## Cer with a 16:0 acyl chain

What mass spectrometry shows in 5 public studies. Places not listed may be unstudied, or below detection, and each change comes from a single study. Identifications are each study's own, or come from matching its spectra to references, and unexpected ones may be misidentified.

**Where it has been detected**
- blood plasma (Homo sapiens) [2 studies]
- liver (Homo sapiens) [1 study]
- urine (Homo sapiens) [1 study]
- epididymal adipose tissue (Mus musculus) [1 study]
- cerebral cortex (Mus musculus) [1 study]
- liver (Mus musculus) [1 study]
- skeletal muscle (Mus musculus) [1 study]
- entorhinal cortex (Mus musculus) [1 study]
- primary visual cortex (Mus musculus) [1 study]

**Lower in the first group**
- aged (112 weeks) vs young (8 weeks) — femoral muscle of male C57BL/6J mice — 1.6× (n=5)